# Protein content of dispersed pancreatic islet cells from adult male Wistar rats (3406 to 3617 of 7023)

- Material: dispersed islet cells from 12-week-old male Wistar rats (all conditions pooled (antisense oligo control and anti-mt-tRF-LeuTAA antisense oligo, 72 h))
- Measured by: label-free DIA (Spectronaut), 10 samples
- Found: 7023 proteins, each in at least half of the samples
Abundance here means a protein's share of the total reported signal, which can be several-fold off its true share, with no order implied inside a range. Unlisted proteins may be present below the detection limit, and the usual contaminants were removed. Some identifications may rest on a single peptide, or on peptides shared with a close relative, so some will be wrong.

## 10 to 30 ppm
{"gene": "Aaas", "protein_id": "D3ZNS8", "description": "Achalasia, adrenocortical insufficiency, alacrimia (Allgrove, triple-A) (Predicted), isoform CRA_a"}
{"gene": "Aamp", "protein_id": "G3V7V2", "description": "Angio-associated migratory protein (Predicted)"}
{"gene": "Abcg3l1", "protein_id": "A0A0G2JTZ9", "description": "ATP-binding cassette, subfamily G (WHITE), member 3-like 1"}
{"gene": "Adprh", "protein_id": "Q02589", "description": "ADP-ribosylhydrolase ARH1"}
{"gene": "Aff4", "protein_id": "D3ZSX2", "description": "AF4/FMR2 family, member 4"}
{"gene": "Agpat5", "protein_id": "G3V965", "description": "1-acylglycerol-3-phosphate O-acyltransferase 5"}
{"gene": "Alkbh5", "protein_id": "D3ZKD3", "description": "RNA demethylase ALKBH5"}
{"gene": "Als2", "protein_id": "P0C5Y8", "description": "Alsin"}
{"gene": "Anapc7", "protein_id": "D3ZIT4", "description": "Anaphase promoting complex subunit 7 (Predicted)"}
{"gene": "Ap3s1", "protein_id": "G3V9Y9", "description": "AP complex subunit sigma"}
{"gene": "Ap3s2", "protein_id": "A0A0G2K302", "description": "Adaptor-related protein complex 3 subunit sigma 2"}
{"gene": "Arl2", "protein_id": "O08697", "description": "ADP-ribosylation factor-like protein 2"}
{"gene": "Arl6", "protein_id": "B1WC73", "description": "ADP-ribosylation factor-like protein 6"}
{"gene": "Arl6ip5", "protein_id": "Q9ES40", "description": "PRA1 family protein 3"}
{"gene": "Armc6", "protein_id": "B2RYL4", "description": "Armadillo repeat containing 6"}
{"gene": "Art4", "protein_id": "F1MA10", "description": "NAD(P)(+)--arginine ADP-ribosyltransferase"}
{"gene": "Atg5", "protein_id": "Q3MQ06", "description": "Autophagy protein 5"}
{"gene": "Atp6v0a2", "protein_id": "Q2I6B1", "description": "V-type proton ATPase subunit a"}
{"gene": "Atxn2", "protein_id": "F1M049", "description": "Ataxin 2"}
{"gene": "B3galt6", "protein_id": "D3ZQC1", "description": "Hexosyltransferase"}
{"gene": "B3gat3", "protein_id": "B2GV35", "description": "Galactosylgalactosylxylosylprotein 3-beta-glucuronosyltransferase"}
{"gene": "Bcam", "protein_id": "Q9ESS6", "description": "Basal cell adhesion molecule"}
{"gene": "Bcr", "protein_id": "F1LXF1", "description": "Breakpoint cluster region protein"}
{"gene": "Bicc1", "protein_id": "A0A0G2K0Y0", "description": "BicC family RNA-binding protein 1"}
{"gene": "Borcs5", "protein_id": "B1H257", "description": "BLOC-1-related complex subunit 5"}
{"gene": "Cadps", "protein_id": "F1LLX6", "description": "Calcium-dependent secretion activator 1"}
{"gene": "Cbx1", "protein_id": "D4A3T3", "description": "Chromobox 1"}
{"gene": "Ccdc115", "protein_id": "B2GV96", "description": "Coiled-coil domain-containing 115"}
{"gene": "Ccdc25", "protein_id": "D4AAU6", "description": "Coiled-coil domain-containing protein 25"}
{"gene": "Ccz1b", "protein_id": "A0A140UHX9", "description": "CCZ1 homolog B, vacuolar protein-trafficking and biogenesis-associated"}
{"gene": "Cdc42ep4", "protein_id": "B1WC33", "description": "CDC42 effector protein (Rho GTPase binding) 4 (Predicted), isoform CRA_a"}
{"gene": "Cdkn2aip", "protein_id": "Q5U2X0", "description": "CDKN2A-interacting protein"}
{"gene": "Cebpz", "protein_id": "D3ZNU1", "description": "CCAAT/enhancer-binding protein zeta"}
{"gene": "Clns1a", "protein_id": "Q04753", "description": "Methylosome subunit pICln"}
{"gene": "Coq8a", "protein_id": "Q5BJQ0", "description": "Atypical kinase COQ8A, mitochondrial"}
{"gene": "Crip1", "protein_id": "P63255", "description": "Cysteine-rich protein 1"}
{"gene": "Crnkl1", "protein_id": "P63155", "description": "Crooked neck-like protein 1"}
{"gene": "Cryzl1", "protein_id": "Q5XI39", "description": "Crystallin zeta-like 1"}
{"gene": "Ctcf", "protein_id": "Q9R1D1", "description": "Transcriptional repressor CTCF"}
{"gene": "Cyth1", "protein_id": "P97694", "description": "Cytohesin-1"}
{"gene": "Dbn1", "protein_id": "Q07266", "description": "Drebrin"}
{"gene": "Ddx31", "protein_id": "G3V9V8", "description": "RNA helicase"}
{"gene": "Ddx41", "protein_id": "B2RYL8", "description": "RNA helicase"}
{"gene": "Ddx47", "protein_id": "G3V727", "description": "RNA helicase"}
{"gene": "Dhx58", "protein_id": "D3ZD46", "description": "RNA helicase"}
{"gene": "Dlg2", "protein_id": "Q63622", "description": "Disks large homolog 2"}
{"gene": "Dlg3", "protein_id": "Q62936", "description": "Disks large homolog 3"}
{"gene": "Dsc2", "protein_id": "D3ZJR7", "description": "Desmocollin 2"}
{"gene": "Dut", "protein_id": "P70583", "description": "Deoxyuridine 5'-triphosphate nucleotidohydrolase"}
{"gene": "Dynll2", "protein_id": "Q78P75", "description": "Dynein light chain 2, cytoplasmic"}
{"gene": "Eif2s3y", "protein_id": "C9WPN6", "description": "Eukaryotic translation initiation factor 2 subunit 3, Y-linked"}
{"gene": "Eif4e2", "protein_id": "F1M470", "description": "Eukaryotic translation initiation factor 4E family member 2"}
{"gene": "Eml6", "protein_id": "D3ZQR6", "description": "EMAP-like 6"}
{"gene": "Enpp3", "protein_id": "P97675", "description": "Ectonucleotide pyrophosphatase/phosphodiesterase family member 3"}
{"gene": "Ensa", "protein_id": "P60841", "description": "Alpha-endosulfine"}
{"gene": "Eps8", "protein_id": "F1M3L7", "description": "Epidermal growth factor receptor kinase substrate 8"}
{"gene": "Eri3", "protein_id": "A0A1B0GWR1", "description": "ERI1 exoribonuclease family member 3"}
{"gene": "Exd2", "protein_id": "B2GUW4", "description": "Exdl2 protein"}
{"gene": "Exog", "protein_id": "D3ZTW9", "description": "Endonuclease G-like 1 (Predicted), isoform CRA_d"}
{"gene": "F11r", "protein_id": "Q9JHY1", "description": "Junctional adhesion molecule A"}
{"gene": "Fam160b1", "protein_id": "D4A3I5", "description": "Family with sequence similarity 160, member B1"}
{"gene": "Fam172a", "protein_id": "D3ZYE5", "description": "Family with sequence similarity 172, member A"}
{"gene": "Fam234b", "protein_id": "D3ZWJ9", "description": "Protein FAM234B"}
{"gene": "Fam241b", "protein_id": "B0BMZ1", "description": "Family with sequence similarity 241 member B"}
{"gene": "Fam98c", "protein_id": "F1LQ27", "description": "Family with sequence similarity 98, member C"}
{"gene": "Fbxo2", "protein_id": "G3V774", "description": "F-box only protein 2"}
{"gene": "Filip1", "protein_id": "Q8K4T4", "description": "Filamin-A-interacting protein 1"}
{"gene": "Fkbp8", "protein_id": "Q3B7U9", "description": "Peptidyl-prolyl cis-trans isomerase FKBP8"}
{"gene": "Fntb", "protein_id": "Q02293", "description": "Protein farnesyltransferase subunit beta"}
{"gene": "Fryl", "protein_id": "D3ZQY4", "description": "FRY-like transcription coactivator"}
{"gene": "Galnt5", "protein_id": "O88422", "description": "Polypeptide N-acetylgalactosaminyltransferase 5"}
{"gene": "Ggcx", "protein_id": "O88496", "description": "Vitamin K-dependent gamma-carboxylase"}
{"gene": "Ggps1", "protein_id": "Q6F596", "description": "Geranylgeranyl pyrophosphate synthase"}
{"gene": "Ggt7", "protein_id": "Q99MZ4", "description": "Glutathione hydrolase 7"}
{"gene": "Ghrl", "protein_id": "Q9QYH7", "description": "Appetite-regulating hormone"}
{"gene": "Gorasp1", "protein_id": "O35254", "description": "Golgi reassembly-stacking protein 1"}
{"gene": "Grwd1", "protein_id": "Q5XI13", "description": "Glutamate-rich WD repeat-containing protein 1"}
{"gene": "Hdhd5", "protein_id": "D3ZQB6", "description": "Cat eye syndrome chromosome region, candidate 5 homolog (Human) (Predicted)"}
{"gene": "Hgfac", "protein_id": "Q5EBA7", "description": "HGF activator"}
{"gene": "Hint3", "protein_id": "Q8K3P7", "description": "Adenosine 5'-monophosphoramidase HINT3"}
{"gene": "Hk1", "protein_id": "P05708", "description": "Hexokinase-1"}
{"gene": "Hras", "protein_id": "P20171", "description": "GTPase HRas"}
{"gene": "Hspa14", "protein_id": "Q6AYB4", "description": "Heat shock 70 kDa protein 14"}
{"gene": "Hspbp1", "protein_id": "Q6IMX7", "description": "Hsp70-binding protein 1"}
{"gene": "Htatsf1", "protein_id": "D4A997", "description": "HIV TAT specific factor 1 (Predicted)"}
{"gene": "Ilkap", "protein_id": "Q9Z1Z6", "description": "Integrin-linked kinase-associated serine/threonine phosphatase 2C"}
{"gene": "Insrr", "protein_id": "Q64716", "description": "Insulin receptor-related protein"}
{"gene": "Ints12", "protein_id": "Q68FR3", "description": "Integrator complex subunit 12"}
{"gene": "Ints6", "protein_id": "A0A0G2K7S2", "description": "Integrator complex subunit 6"}
{"gene": "Itpkc", "protein_id": "Q80ZG2", "description": "Inositol-trisphosphate 3-kinase C"}
{"gene": "Itsn1", "protein_id": "Q9WVE9", "description": "Intersectin-1"}
{"gene": "Jmjd8", "protein_id": "Q6AY40", "description": "JmjC domain-containing protein 8"}
{"gene": "Kdsr", "protein_id": "A0A0G2K4V4", "description": "3-ketodihydrosphingosine reductase"}
{"gene": "Kti12", "protein_id": "Q5I0L7", "description": "Protein KTI12 homolog"}
{"gene": "Ldah", "protein_id": "Q5HZX7", "description": "Lipid droplet-associated hydrolase"}
{"gene": "Lemd2", "protein_id": "Q4KM57", "description": "LEM domain containing 2"}
{"gene": "Leo1", "protein_id": "Q641X2", "description": "RNA polymerase-associated protein LEO1"}
{"gene": "Lgalsl", "protein_id": "B4F7A3", "description": "Galectin"}
{"gene": "LOC102556148", "protein_id": "M0RDW3", "description": "N-acetyltransferase 8 (GCN5-related) family member 4"}
{"gene": "Lpgat1", "protein_id": "F1LTX8", "description": "Lysophosphatidylglycerol acyltransferase 1"}
{"gene": "Lrp1", "protein_id": "G3V928", "description": "Prolow-density lipoprotein receptor-related protein 1"}
{"gene": "Lrrfip1", "protein_id": "Q66HF9", "description": "Leucine-rich repeat flightless-interacting protein 1"}
{"gene": "Map7d2", "protein_id": "D4A4L4", "description": "MAP7 domain-containing protein 2"}
{"gene": "Mblac1", "protein_id": "Q6AYD1", "description": "Metallo-beta-lactamase domain-containing protein 1"}
{"gene": "Mcmbp", "protein_id": "B1H268", "description": "Mini-chromosome maintenance complex-binding protein"}
{"gene": "Mecr", "protein_id": "Q9Z311", "description": "Enoyl-[acyl-carrier-protein] reductase, mitochondrial"}
{"gene": "Mfap1a", "protein_id": "D4ACM9", "description": "Microfibrillar-associated protein 1A"}
{"gene": "Mien1", "protein_id": "D3ZSU7", "description": "Migration and invasion enhancer 1"}
{"gene": "Mpv17", "protein_id": "Q5BK62", "description": "Mitochondrial inner membrane protein Mpv17"}
{"gene": "Mrpl16", "protein_id": "Q5M818", "description": "Large ribosomal subunit protein uL16m"}
{"gene": "Mrpl24", "protein_id": "Q66H47", "description": "Large ribosomal subunit protein uL24m"}
{"gene": "Mrpl28", "protein_id": "D3ZJY1", "description": "39S ribosomal protein L28, mitochondrial"}
{"gene": "Mrpl9", "protein_id": "Q641X9", "description": "Large ribosomal subunit protein bL9m"}
{"gene": "Mtss1", "protein_id": "A0A0G2K2D5", "description": "MTSS I-BAR domain-containing 1"}
{"gene": "Myh14", "protein_id": "F1LNF0", "description": "Myosin heavy chain 14"}
{"gene": "Ndufa11", "protein_id": "Q80W89", "description": "NADH dehydrogenase [ubiquinone] 1 alpha subcomplex subunit 11"}
{"gene": "Ndufaf7", "protein_id": "Q5XI79", "description": "Protein arginine methyltransferase NDUFAF7, mitochondrial"}
{"gene": "Ndufs5", "protein_id": "B5DEL8", "description": "Complex I-15 kDa"}
{"gene": "Nid1", "protein_id": "F1LM84", "description": "Nidogen-1"}
{"gene": "Nop14", "protein_id": "A0A0G2K0Z9", "description": "NOP14 nucleolar protein"}
{"gene": "Npc1", "protein_id": "G3V7K5", "description": "NPC intracellular cholesterol transporter 1"}
{"gene": "Ntmt1", "protein_id": "Q5BJX0", "description": "N-terminal Xaa-Pro-Lys N-methyltransferase 1"}
{"gene": "Nucks1", "protein_id": "Q9EPJ0", "description": "Nuclear ubiquitous casein and cyclin-dependent kinase substrate 1"}
{"gene": "Nudt9", "protein_id": "Q5XIG0", "description": "ADP-ribose pyrophosphatase, mitochondrial"}
{"gene": "Nup188", "protein_id": "F1LRC6", "description": "Nucleoporin 188"}
{"gene": "Nup35", "protein_id": "Q68FY1", "description": "Nucleoporin NUP35"}
{"gene": "Oplah", "protein_id": "P97608", "description": "5-oxoprolinase"}
{"gene": "Parva", "protein_id": "Q9HB97", "description": "Alpha-parvin"}
{"gene": "Pdk1", "protein_id": "Q63065", "description": "[Pyruvate dehydrogenase (acetyl-transferring)] kinase isozyme 1, mitochondrial"}
{"gene": "Pdxp", "protein_id": "Q8VD52", "description": "Chronophin"}
{"gene": "Pelp1", "protein_id": "Q56B11", "description": "Proline-, glutamic acid- and leucine-rich protein 1"}
{"gene": "Phip", "protein_id": "F1M3B3", "description": "Pleckstrin homology domain-interacting protein"}
{"gene": "Phyhipl", "protein_id": "Q6AYN4", "description": "Phytanoyl-CoA hydroxylase-interacting protein-like"}
{"gene": "Pip4k2a", "protein_id": "Q9R0I8", "description": "Phosphatidylinositol 5-phosphate 4-kinase type-2 alpha"}
{"gene": "Pitpnm1", "protein_id": "Q5U2N3", "description": "Membrane-associated phosphatidylinositol transfer protein 1"}
{"gene": "Plxna1", "protein_id": "D3Z981", "description": "Plexin A1"}
{"gene": "Ppil3", "protein_id": "Q812D3", "description": "Peptidyl-prolyl cis-trans isomerase-like 3"}
{"gene": "Ppm1l", "protein_id": "M0R5V1", "description": "Protein phosphatase, Mg2+/Mn2+-dependent, 1L"}
{"gene": "Ppp2r5b", "protein_id": "Q80W83", "description": "Serine/threonine-protein phosphatase 2A 56 kDa regulatory subunit beta isoform"}
{"gene": "Prp4k", "protein_id": "Q5RKH1", "description": "Serine/threonine-protein kinase PRP4 homolog"}
{"gene": "Prr12", "protein_id": "A0A0G2K5M6", "description": "Proline-rich 12"}
{"gene": "Prrc2b", "protein_id": "D3ZZ51", "description": "Proline-rich coiled-coil 2B"}
{"gene": "Prss23", "protein_id": "Q6AY61", "description": "Serine protease 23"}
{"gene": "Psmb8", "protein_id": "P28064", "description": "Proteasome subunit beta type-8"}
{"gene": "Ptp4a2", "protein_id": "Q6P9X4", "description": "Protein tyrosine phosphatase type IVA 2"}
{"gene": "Pvalb", "protein_id": "P02625", "description": "Parvalbumin alpha"}
{"gene": "Rab12", "protein_id": "P35284", "description": "Ras-related protein Rab-12"}
{"gene": "Rala", "protein_id": "P63322", "description": "Ras-related protein Ral-A"}
{"gene": "Ralgapb", "protein_id": "P86410", "description": "Ral GTPase-activating protein subunit beta"}
{"gene": "Rars2", "protein_id": "F7FFR1", "description": "Arginyl-tRNA synthetase"}
{"gene": "Rbks", "protein_id": "D3ZVU4", "description": "Ribokinase"}
{"gene": "Rfk", "protein_id": "Q6AYA7", "description": "Riboflavin kinase"}
{"gene": "RGD1304884", "protein_id": "D4A3C2", "description": "Similar to RIKEN cDNA 6430548M08"}
{"gene": "Rhbdd1", "protein_id": "Q4V8F3", "description": "Rhomboid-related protein 4"}
{"gene": "Rint1", "protein_id": "D4A4T6", "description": "RAD50 interactor 1"}
{"gene": "Rnf213", "protein_id": "F1M0R1", "description": "Ring finger protein 213"}
{"gene": "Rps6ka5", "protein_id": "A0A0G2K366", "description": "Ribosomal protein S6 kinase"}
{"gene": "Rrp1b", "protein_id": "D3ZY39", "description": "Ribosomal RNA-processing 1B"}
{"gene": "Rrp9", "protein_id": "B0BND5", "description": "RNA, U3 small nucleolar interacting protein 2 (Predicted), isoform CRA_a"}
{"gene": "S100a10", "protein_id": "P05943", "description": "Protein S100-A10"}
{"gene": "Sars2", "protein_id": "D3ZM09", "description": "Seryl-tRNA synthetase"}
{"gene": "Sbf2", "protein_id": "B5DEJ9", "description": "LOC691036 protein"}
{"gene": "Selenoo", "protein_id": "A0A0G2K1N9", "description": "Selenoprotein O"}
{"gene": "Setd7", "protein_id": "D4ADE5", "description": "Histone-lysine N-methyltransferase SETD7"}
{"gene": "Slc25a46", "protein_id": "Q5EB62", "description": "Mitochondrial outer membrane protein SLC25A46"}
{"gene": "Slc30a7", "protein_id": "Q5BJM8", "description": "Zinc transporter 7"}
{"gene": "Slc39a7", "protein_id": "Q6MGB4", "description": "Zinc transporter SLC39A7"}
{"gene": "Slc43a2", "protein_id": "D3ZDC2", "description": "L-type amino acid transporter 4"}
{"gene": "Slc4a2", "protein_id": "P23347", "description": "Anion exchange protein 2"}
{"gene": "Slirp", "protein_id": "D4A4W6", "description": "RCG20695, isoform CRA_b"}
{"gene": "Smpd3", "protein_id": "O35049", "description": "Sphingomyelin phosphodiesterase 3"}
{"gene": "Snrpd1", "protein_id": "B2RZB7", "description": "Small nuclear ribonucleoprotein Sm D1"}
{"gene": "Snx17", "protein_id": "Q6AYS6", "description": "Sorting nexin-17"}
{"gene": "Spint2", "protein_id": "Q6P796", "description": "Serine peptidase inhibitor, Kunitz type, 2"}
{"gene": "Sra1", "protein_id": "G3V8C6", "description": "Steroid receptor RNA activator 1"}
{"gene": "Srpk2", "protein_id": "A0A0G2JX62", "description": "SRSF protein kinase 2"}
{"gene": "Srrm1", "protein_id": "B2RYB3", "description": "Serine and arginine repetitive matrix 1"}
{"gene": "Stk32c", "protein_id": "D4A3D9", "description": "Serine/threonine kinase 32C"}
{"gene": "Stk38l", "protein_id": "A4GW50", "description": "non-specific serine/threonine protein kinase"}
{"gene": "Stx3", "protein_id": "Q08849", "description": "Syntaxin-3"}
{"gene": "Supt4h1", "protein_id": "B5DEM7", "description": "Transcription elongation factor SPT4"}
{"gene": "Sv2a", "protein_id": "Q02563", "description": "Synaptic vesicle glycoprotein 2A"}
{"gene": "Tbc1d8b", "protein_id": "A0A0G2K9M5", "description": "TBC1 domain family member 8B"}
{"gene": "Tcf25", "protein_id": "D3ZC46", "description": "Transcription factor 25"}
{"gene": "Tent5a", "protein_id": "D3ZH34", "description": "Terminal nucleotidyltransferase 5A"}
{"gene": "Thada", "protein_id": "D3ZVT2", "description": "THADA, armadillo repeat-containing"}
{"gene": "Thoc1", "protein_id": "Q6TUH4", "description": "THO complex subunit 1"}
{"gene": "Thoc5", "protein_id": "Q68FX7", "description": "THO complex subunit 5 homolog"}
{"gene": "Tmco3", "protein_id": "D4A9M9", "description": "Transmembrane and coiled-coil domain-containing protein 3"}
{"gene": "Tmem120a", "protein_id": "Q5HZE2", "description": "Transmembrane protein 120A"}
{"gene": "Tmem163", "protein_id": "A9CMA6", "description": "Transmembrane protein 163"}
{"gene": "Tmem87b", "protein_id": "D4A7B6", "description": "Transmembrane protein 87B"}
{"gene": "Tmod1", "protein_id": "Q6IMZ5", "description": "Tropomodulin-1"}
{"gene": "Tnpo2", "protein_id": "D3ZER6", "description": "Transportin 2"}
{"gene": "Tomm22", "protein_id": "Q75Q41", "description": "Mitochondrial import receptor subunit TOM22 homolog"}
{"gene": "Tram1", "protein_id": "Q5XI41", "description": "Translocating chain-associated membrane protein 1"}
{"gene": "Trim32", "protein_id": "Q66H79", "description": "Tripartite motif protein 32"}
{"gene": "Tspan3", "protein_id": "Q66H06", "description": "Tetraspanin"}
{"gene": "Tssc4", "protein_id": "Q5XIB1", "description": "U5 small nuclear ribonucleoprotein TSSC4"}
{"gene": "Tstd3", "protein_id": "G3V8W9", "description": "Similar to CG12279-PA"}
{"gene": "Ube2a", "protein_id": "A0A0G2K8F7", "description": "Ubiquitin-conjugating enzyme E2A"}
{"gene": "Ubr3", "protein_id": "D4A7F0", "description": "E3 ubiquitin-protein ligase"}
{"gene": "Uck2", "protein_id": "Q9QYG8", "description": "Uridine-cytidine kinase 2"}
{"gene": "Uqcc2", "protein_id": "B5DFN3", "description": "Ubiquinol-cytochrome-c reductase complex assembly factor 2"}
{"gene": "Uros", "protein_id": "Q5XIF2", "description": "Hydroxymethylbilane hydrolyase [cyclizing]"}
{"gene": "Wdr13", "protein_id": "G3V6Q3", "description": "WD repeat domain 13"}
{"gene": "Wdr26", "protein_id": "F1LTR1", "description": "WD repeat-containing protein 26"}
{"gene": "Wdr33", "protein_id": "F1LT09", "description": "WD repeat domain 33"}
{"gene": "Yars2", "protein_id": "Q5I0L3", "description": "Tyrosine--tRNA ligase, mitochondrial"}
{"gene": "Zc3h15", "protein_id": "Q6U6G5", "description": "Zinc finger CCCH domain-containing protein 15"}
{"gene": "Zfp536", "protein_id": "D3ZJS6", "description": "Zinc finger protein 536"}
{"gene": "Zfp622", "protein_id": "Q5M855", "description": "Zinc finger protein 622"}